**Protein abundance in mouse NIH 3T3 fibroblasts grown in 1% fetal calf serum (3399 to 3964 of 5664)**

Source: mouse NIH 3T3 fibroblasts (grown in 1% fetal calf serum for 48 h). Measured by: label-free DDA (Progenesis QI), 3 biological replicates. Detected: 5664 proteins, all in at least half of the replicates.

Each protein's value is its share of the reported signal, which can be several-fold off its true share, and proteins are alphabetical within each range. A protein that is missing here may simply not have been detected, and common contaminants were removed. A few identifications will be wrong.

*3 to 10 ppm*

| Gene name | Accession |
| --- | --- |
| Abi2 | P62484 |
| Acbd5 | Q5XG73 |
| Acox1 | Q9R0H0 |
| Acsf3 | Q3URE1 |
| Acsl1 | P41216 |
| Actr10 | Q9QZB7 |
| Adam10 | O35598 |
| Adar | Q99MU3 |
| Adpgk | Q8VDL4 |
| Aebp1 | Q640N1 |
| Agk | Q9ESW4 |
| Ago4 | Q8CJF8 |
| Akr7a2 | Q8CG76 |
| Alad | P10518 |
| Alg5 | Q9DB25 |
| Amfr | Q9R049 |
| Anks1a | P59672 |
| Ano6 | Q6P9J9 |
| Ap3m1 | Q9JKC8 |
| Ap3s1 | Q9DCR2 |
| App | P12023 |
| Aqp1 | Q02013 |
| Araf | P04627 |
| Arap1 | Q4LDD4 |
| Arf3 | P61205 |
| Arf5 | P84084 |
| Arhgap10 | Q6Y5D8 |
| Arhgap20 | Q6IFT4 |
| Ark2n | Q8BH50 |
| Arl14ep | Q8BIX3 |
| Arl2 | Q9D0J4 |
| Arl3 | Q9WUL7 |
| Arpc4 | P59999 |
| Asah1 | Q9WV54 |
| Ascc3 | E9PZJ8 |
| Atf7 | Q8R0S1 |
| Atg2a | Q6P4T0 |
| Atg5 | Q99J83 |
| Atn1 | O35126 |
| Atp11a | P98197 |
| Atp1b1 | P14094 |
| Atp6ap1 | Q9R1Q9 |
| Avl9 | Q80U56 |
| Azin2 | Q8BVM4 |
| Bcap29 | Q61334 |
| Bcat2 | O35855 |
| Bckdha | P50136 |
| Bcl7b | Q921K9 |
| Bcl7c | O08664 |
| Bet1 | O35623 |
| Bnip1 | Q6QD59 |
| Bpnt1 | Q9Z0S1 |
| Brd9 | Q3UQU0 |
| Brox | Q8K2Q7 |
| Brpf1 | B2RRD7 |
| Bud31 | Q6PGH1 |
| Cacna2d1 | O08532 |
| Camk1d | Q8BW96 |
| Camsap2 | Q8C1B1 |
| Carm1 | Q9WVG6 |
| Ccdc63 | Q8CDV6 |
| Ccdc93 | Q7TQK5 |
| Ccnt2 | Q7TQK0 |
| Ccs | Q9WU84 |
| Cd2bp2 | Q9CWK3 |
| Cdan1 | Q8CC12 |
| Cdc16 | Q8R349 |
| Cdc20 | Q9JJ66 |
| Cdc73 | Q8JZM7 |
| Cdh11 | P55288 |
| Cdk2ap1 | O35207 |
| Cdk5rap3 | Q99LM2 |
| Cdkn2c | Q60772 |
| Cetn2 | Q9R1K9 |
| Chmp1a | Q921W0 |
| Ckap2l | Q7TS74 |
| Clasp2 | Q8BRT1 |
| Clstn1 | Q9EPL2 |
| Cnot10 | Q8BH15 |
| Coa6 | Q8BGD8 |
| Col12a1 | Q60847 |
| Col7a1 | Q63870 |
| Col8a1 | Q00780 |
| Col9a1 | Q05722 |
| Coprs | Q9CQ13 |
| Cops5 | O35864 |
| Cotl1 | Q9CQI6 |
| Cox6a1 | P43024 |
| Cox7a2l | Q61387 |
| Cpox | P36552 |
| Csnk1d | Q9DC28 |
| Ctbp1 | O88712 |
| Cth | Q8VCN5 |
| Ctif | Q6PEE2 |
| Cyrib | Q921M7 |
| Czib | Q8BHG2 |
| Dcaf13 | Q6PAC3 |
| Dcaf6 | Q9DC22 |
| Dcx | O88809 |
| Ddrgk1 | Q80WW9 |
| Ddx31 | Q6NZQ2 |
| Ddx4 | Q61496 |
| Ddx49 | Q4FZF3 |
| Ddx55 | Q6ZPL9 |
| Derl2 | Q8BNI4 |
| Dhrs1 | Q99L04 |
| Dhx40 | Q6PE54 |
| Diablo | Q9JIQ3 |
| Dip2a | Q8BWT5 |
| Dlg2 | Q91XM9 |
| Dlg3 | P70175 |
| Dnajc11 | Q5U458 |
| Dnajc17 | Q91WT4 |
| Dnajc19 | Q9CQV7 |
| Dnttip1 | Q99LB0 |
| Dock1 | Q8BUR4 |
| Dpy19l1 | A6X919 |
| Dync1i1 | O88485 |
| Ech1 | O35459 |
| Edil3 | O35474 |
| Efnb2 | P52800 |
| Egf | P01132 |
| Ehd3 | Q9QXY6 |
| Eif1ad | Q3THJ3 |
| Elmo2 | Q8BHL5 |
| Elp2 | Q91WG4 |
| Elp3 | Q9CZX0 |
| Emb | P21995 |
| Emc7 | Q9EP72 |
| Emilin1 | Q99K41 |
| Endod1 | Q8C522 |
| Epb41l5 | Q8BGS1 |
| Epha2 | Q03145 |
| Ephb4 | P54761 |
| Eri1 | Q7TMF2 |
| Erlin1 | Q91X78 |
| Ermp1 | Q3UVK0 |
| Exosc3 | Q7TQK4 |
| F3 | P20352 |
| Fads2 | Q9Z0R9 |
| Fam120c | Q8C3F2 |
| Fam83h | Q148V8 |
| Fblim1 | Q71FD7 |
| Fbxo28 | Q8BIG4 |
| Fgfr1op2 | Q9CRA9 |
| Fndc3a | Q8BX90 |
| Fntb | Q8K2I1 |
| Foxk2 | Q3UCQ1 |
| Foxp2 | P58463 |
| Frg1 | P97376 |
| Frmd8 | Q3UFK8 |
| Fstl1 | Q62356 |
| Fv1 | P70213 |
| G6pd2 | P97324 |
| Gabpb2 | P81069 |
| Gak | Q99KY4 |
| Galc | P54818 |
| Galk2 | Q68FH4 |
| Gap43 | P06837 |
| Garnl3 | Q3V0G7 |
| Gde1 | Q9JL56 |
| Get3 | O54984 |
| Gga3 | Q8BMI3 |
| Gkap1 | Q9JMB0 |
| Glb1 | P23780 |
| Glmn | Q8BZM1 |
| Gmds | Q8K0C9 |
| Gna11 | P21278 |
| Gng12 | Q9DAS9 |
| Gpalpp1 | Q69ZC8 |
| Gpatch4 | Q3TFK5 |
| Gpr101 | Q80T62 |
| Grin2d | Q03391 |
| Grk5 | Q8VEB1 |
| Grsf1 | Q8C5Q4 |
| Gsk3a | Q2NL51 |
| Gtf2e1 | Q9D0D5 |
| Gulp1 | Q8K2A1 |
| Hax1 | O35387 |
| Hbs1l | Q69ZS7 |
| Hdac4 | Q6NZM9 |
| Herpud1 | Q9JJK5 |
| Hint2 | Q9D0S9 |
| Hira | Q61666 |
| Hmbs | P22907 |
| Hmg20a | Q9DC33 |
| Hmgcs2 | P54869 |
| Hmox1 | P14901 |
| Hormad2 | Q5SQP1 |
| Hsd17b7 | O88736 |
| Htra2 | Q9JIY5 |
| Igf1r | Q60751 |
| Ikbkb | O88351 |
| Ikzf4 | Q8C208 |
| Il1rap | Q61730 |
| Ilvbl | Q8BU33 |
| Imp4 | Q8VHZ7 |
| Incenp | Q9WU62 |
| Irak4 | Q8R4K2 |
| Irgq | Q8VIM9 |
| Itch | Q8C863 |
| Jak1 | P52332 |
| Jmjd1c | Q69ZK6 |
| Kansl1 | Q80TG1 |
| Kansl1l | Q5DTI6 |
| Kat7 | Q5SVQ0 |
| Katnb1 | Q8BG40 |
| Kdm1a | Q6ZQ88 |
| Kdm4a | Q8BW72 |
| Kdm6a | O70546 |
| Keap1 | Q9Z2X8 |
| Kif13a | Q9EQW7 |
| Kif23 | E9Q5G3 |
| Kif3a | P28741 |
| Klc3 | Q91W40 |
| Klkb1 | P26262 |
| Kpna1 | Q60960 |
| Kpna6 | O35345 |
| Krr1 | Q8BGA5 |
| L2hgdh | Q91YP0 |
| Lage3 | Q9CR70 |
| Lamtor1 | Q9CQ22 |
| Lman2 | Q9DBH5 |
| Lpcat3 | Q91V01 |
| Lrig2 | Q52KR2 |
| Lrrfip2 | Q91WK0 |
| Ltbp1 | Q8CG19 |
| Ltv1 | Q6NSQ7 |
| Lztfl1 | Q9JHQ5 |
| Map7 | O88735 |
| Mapk7 | Q9WVS8 |
| Mapkapk2 | P49138 |
| Mapkapk3 | Q3UMW7 |
| Mast4 | Q811L6 |
| Mastl | Q8C0P0 |
| Mcm8 | Q9CWV1 |
| Me1 | P06801 |
| Mecr | Q9DCS3 |
| Med12 | A2AGH6 |
| Med15 | Q924H2 |
| Med24 | Q99K74 |
| Men1 | O88559 |
| Mex3b | Q69Z36 |
| Mff | Q6PCP5 |
| Mllt3 | A2AM29 |
| Mmab | Q9D273 |
| Mmrn1 | B2RPV6 |
| Mmtag2 | Q99LX5 |
| Mnat1 | P51949 |
| Morc3 | F7BJB9 |
| Morf4l2 | Q9R0Q4 |
| Mrpl13 | Q9D1P0 |
| Mrpl17 | Q9D8P4 |
| Mrpl23 | O35972 |
| Mrpl24 | Q9CQ06 |
| Mrpl28 | Q9D1B9 |
| Mrpl3 | Q99N95 |
| Mrpl30 | Q9D7N6 |
| Mrpl38 | Q8K2M0 |
| Mrpl39 | Q9JKF7 |
| Mrpl42 | Q9CPV3 |
| Mrpl43 | Q99N89 |
| Mrpl45 | Q9D0Q7 |
| Mrpl46 | Q9EQI8 |
| Mrpl50 | Q8VDT9 |
| Mrpl9 | Q99N94 |
| Mrps10 | Q80ZK0 |
| Mrps11 | Q9DCA2 |
| Mrps15 | Q9DC71 |
| Mrps18a | Q99N85 |
| Mrps27 | Q8BK72 |
| Mrps5 | Q99N87 |
| Mrps7 | Q80X85 |
| Mrps9 | Q9D7N3 |
| Mrrf | Q9D6S7 |
| Mrtfa | Q8K4J6 |
| Msh4 | Q99MT2 |
| Msi2 | Q920Q6 |
| Msln | Q61468 |
| Msra | Q9D6Y7 |
| Mta3 | Q924K8 |
| Mtarc2 | Q922Q1 |
| Mtfr1l | Q9CWE0 |
| Mtif2 | Q91YJ5 |
| Mtmr2 | Q9Z2D1 |
| Mtx1 | P47802 |
| Myd88 | P22366 |
| N4bp1 | Q6A037 |
| Naalad2 | Q9CZR2 |
| Nab1 | Q61122 |
| Naga | Q9QWR8 |
| Napa | Q9DB05 |
| Nbr1 | P97432 |
| Ncbp1 | Q3UYV9 |
| Nckap1 | P28660 |
| Ncoa2 | Q61026 |
| Ncstn | P57716 |
| Nde1 | Q9CZA6 |
| Ndufa10 | Q99LC3 |
| Ndufs6 | P52503 |
| Necap1 | Q9CR95 |
| Necap2 | Q9D1J1 |
| Nectin2 | P32507 |
| Nedd1 | P33215 |
| Negr1 | Q80Z24 |
| Nek7 | Q9ES74 |
| Nepro | Q8R2U2 |
| Nfkbia | Q9Z1E3 |
| Nfrkb | Q6PIJ4 |
| Nfx1 | B1AY10 |
| Ngly1 | Q9JI78 |
| Ngrn | Q99KS2 |
| Nhlrc2 | Q8BZW8 |
| Nisch | Q80TM9 |
| Nit2 | Q9JHW2 |
| Nsun5 | Q8K4F6 |
| Nt5c | Q9JM14 |
| Nt5c2 | Q3V1L4 |
| Nt5dc1 | Q8C5P5 |
| Nt5dc3 | Q3UHB1 |
| Nubp1 | Q9R060 |
| Nubpl | Q9CWD8 |
| Nup107 | Q8BH74 |
| Nup188 | Q6ZQH8 |
| Nusap1 | Q9ERH4 |
| Nutf2 | P61971 |
| Nvl | Q9DBY8 |
| Opa3 | Q505D7 |
| Osbp2 | Q5QNQ6 |
| Otud6b | Q8K2H2 |
| Otulin | Q3UCV8 |
| Oxa1l | Q8BGA9 |
| P3h4 | Q8K2B0 |
| Pacsin3 | Q99JB8 |
| Pak1ip1 | Q9DCE5 |
| Pappa | Q8R4K8 |
| Pard3b | Q9CSB4 |
| Parn | Q8VDG3 |
| Parp3 | Q3ULW8 |
| Patl1 | Q3TC46 |
| Pccb | Q99MN9 |
| Pdcd6 | P12815 |
| Pdcl | Q9DBX2 |
| Pdp1 | Q3UV70 |
| Pdrg1 | P59048 |
| Pex19 | Q8VCI5 |
| Pgp | Q8CHP8 |
| Phf23 | Q8BSN5 |
| Phf6 | Q9D4J7 |
| Phrf1 | A6H619 |
| Pi4k2a | Q2TBE6 |
| Pick1 | Q62083 |
| Pik3r4 | Q8VD65 |
| Pip4k2b | Q80XI4 |
| Pja2 | Q80U04 |
| Pkia | P63248 |
| Pkn1 | P70268 |
| Plaur | P35456 |
| Plbd2 | Q3TCN2 |
| Plod2 | Q9R0B9 |
| Pmfbp1 | Q9WVQ0 |
| Pml | Q60953 |
| Pmvk | Q9D1G2 |
| Pnp | P23492 |
| Pold3 | Q9EQ28 |
| Pole4 | Q9CQ36 |
| Polr1b | P70700 |
| Polr1e | Q8K202 |
| Ppfia2 | Q8BSS9 |
| Ppfibp2 | O35711 |
| Ppm1f | Q8CGA0 |
| Ppp1r37 | Q8BKR5 |
| Ppp1r7 | Q3UM45 |
| Ppp3cc | P48455 |
| Ppp4r3b | Q922R5 |
| Ppwd1 | Q8CEC6 |
| Prepl | Q8C167 |
| Prnp | P04925 |
| Prpsap1 | Q9D0M1 |
| Prr11 | Q8BHE0 |
| Psmb10 | O35955 |
| Psmd13 | Q9WVJ2 |
| Psmd8 | Q9CX56 |
| Psme3ip1 | Q91WE2 |
| Psmf1 | Q8BHL8 |
| Psph | Q99LS3 |
| Psrc1 | Q9D0P7 |
| Ptcd1 | Q8C2E4 |
| Ptcd3 | Q14C51 |
| Ptgfrn | Q9WV91 |
| Ptgis | O35074 |
| Ptpn1 | P35821 |
| Purg | Q8R4E6 |
| Pwp2 | Q8BU03 |
| Q3U6N9 | Q3U6N9 |
| Q80X32 | Q80X32 |
| Q9CWU4 | Q9CWU4 |
| Q9D7E4 | Q9D7E4 |
| Rab34 | Q64008 |
| Rab35 | Q6PHN9 |
| Rab3ip | Q68EF0 |
| Rab5c | P35278 |
| Rabep2 | Q91WG2 |
| Ramac | Q9CQY2 |
| Ranbp9 | P69566 |
| Rbbp5 | Q8BX09 |
| Rbfa | Q6P3B9 |
| Rbm42 | Q91V81 |
| Rbm7 | Q9CQT2 |
| Rdh11 | Q9QYF1 |
| Rfc4 | Q99J62 |
| Rfc5 | Q9D0F6 |
| Rfx1 | P48377 |
| Ric8b | Q80XE1 |
| Rida | P52760 |
| Ring1 | O35730 |
| Riok1 | Q922Q2 |
| Riok2 | Q9CQS5 |
| Ripk1 | Q60855 |
| Ripor1 | Q68FE6 |
| Rnf126 | Q91YL2 |
| Rnf214 | Q8BFU3 |
| Rpa3 | Q9CQ71 |
| Rpap1 | Q80TE0 |
| Rprd1b | Q9CSU0 |
| Rps6ka4 | Q9Z2B9 |
| Rrp1 | P56183 |
| Samd1 | D3YXK1 |
| Sap30bp | Q02614 |
| Sar1b | Q9CQC9 |
| Sars2 | Q9JJL8 |
| Sash1 | P59808 |
| Sbds | P70122 |
| Sbno1 | Q689Z5 |
| Scarb1 | Q61009 |
| Sco2 | Q8VCL2 |
| Scyl1 | Q9EQC5 |
| Sdcbp | O08992 |
| Sec61a1 | P61620 |
| Sel1l | Q9Z2G6 |
| Serpinf1 | P97298 |
| Setd3 | Q91WC0 |
| Sf3b6 | P59708 |
| Shc2 | Q8BMC3 |
| Sipa1 | P46062 |
| Sipa1l1 | Q8C0T5 |
| Ska3 | Q8C263 |
| Skp2 | Q9Z0Z3 |
| Slc20a2 | Q80UP8 |
| Slc25a13 | Q9QXX4 |
| Slc35a2 | Q9R0M8 |
| Slc44a1 | Q6X893 |
| Slc4a7 | Q8BTY2 |
| Slc5a3 | Q9JKZ2 |
| Slc7a6os | Q7TPE5 |
| Slfn14 | V9GXG1 |
| Slit3 | Q9WVB4 |
| Smad4 | P97471 |
| Smarca2 | Q6DIC0 |
| Smarcd2 | Q99JR8 |
| Smg6 | P61406 |
| Smg9 | Q9DB90 |
| Smyd5 | Q3TYX3 |
| Snap47 | Q8R570 |
| Snx17 | Q8BVL3 |
| Sord | Q64442 |
| Spag5 | Q7TME2 |
| Spp1 | P10923 |
| Srgap2 | Q91Z67 |
| Srp19 | Q9D7A6 |
| Ssbp3 | Q9D032 |
| Ssh2 | Q5SW75 |
| St3gal4 | Q91Y74 |
| Stag2 | O35638 |
| Stam | P70297 |
| Stau2 | Q8CJ67 |
| Stim2 | P83093 |
| Stx12 | Q9ER00 |
| Stxbp4 | Q9WV89 |
| Suox | Q8R086 |
| Supv3l1 | Q80YD1 |
| Surf2 | P09926 |
| Svep1 | A2AVA0 |
| Syf2 | Q9D198 |
| Taf10 | Q8K0H5 |
| Tamm41 | Q3TUH1 |
| Tanc2 | A2A690 |
| Taok1 | Q5F2E8 |
| Tapbp | Q9R233 |
| Tars2 | Q3UQ84 |
| Tars3 | Q8BLY2 |
| Tatdn1 | Q6P8M1 |
| Tbc1d10a | P58802 |
| Tbl1x | Q9QXE7 |
| Tbl1xr1 | Q8BHJ5 |
| Tcerg1l | Q3B807 |
| Tdrd3 | Q91W18 |
| Tex10 | Q3URQ0 |
| Tfcp2 | Q9ERA0 |
| Tia1 | P52912 |
| Timm17b | Q9Z0V7 |
| Timp2 | P25785 |
| Tm9sf3 | Q9ET30 |
| Tmco1 | Q921L3 |
| Tmem120b | Q3TA38 |
| Tmx4 | Q8C0L0 |
| Tnrc18 | Q80WC3 |
| Tns2 | Q8CGB6 |
| Toe1 | Q9D2E2 |
| Tom1 | O88746 |
| Tp53bp2 | Q8CG79 |
| Tp53rkb | Q99PW4 |
| Traf5 | P70191 |
| Trappc13 | Q3TIR1 |
| Trim17 | Q7TPM3 |
| Trip12 | G5E870 |
| Trmt10c | Q3UFY8 |
| Trmt6 | Q8CE96 |
| Tsc1 | Q9EP53 |
| Tsen34 | Q8BMZ5 |
| Tubg2 | Q8VCK3 |
| Tut7 | Q5BLK4 |
| Txndc17 | Q9CQM5 |
| Tyms | P07607 |
| Uba5 | Q8VE47 |
| Ube2e3 | P52483 |
| Ube2g2 | P60605 |
| Ubxn6 | Q99PL6 |
| Uprt | B1AVZ0 |
| Usp36 | B1AQJ2 |
| Uvssa | Q9D479 |
| Vma22 | Q8VE99 |
| Vps13c | Q8BX70 |
| Vps29 | Q9QZ88 |
| Vps35l | Q8BWQ6 |
| Vps51 | Q3UVL4 |
| Vti1a | O89116 |
| Vwa8 | Q8CC88 |
| Wdr13 | Q91V09 |
| Wdr26 | Q8C6G8 |
| Wdr44 | Q6NVE8 |
| Wdr54 | Q9R0D8 |
| Wdr70 | Q3TWF6 |
| Wdr75 | Q3U821 |
| Wdr82 | Q8BFQ4 |
| Xirp1 | O70373 |
| Xirp2 | Q4U4S6 |
| Xpc | P51612 |
| Yipf3 | Q3UDR8 |
| Yju2 | Q9D6J3 |
| Ykt6 | Q9CQW1 |
| Yme1l1 | O88967 |
| Zc3hc1 | Q80YV2 |
| Zcchc2 | Q69ZB8 |
| Zfand5 | O88878 |
| Zfhx4 | Q9JJN2 |
| Zfp2 | P08043 |
| Zmpste24 | Q80W54 |
| Znf281 | Q99LI5 |
| Znf667 | Q2TL60 |
| Znf830 | Q8R1N0 |
| Znhit6 | Q3UFB2 |
| Zscan21 | Q07231 |
| Zswim8 | Q3UHH1 |
| Zw10 | O54692 |
| Zwilch | Q8R060 |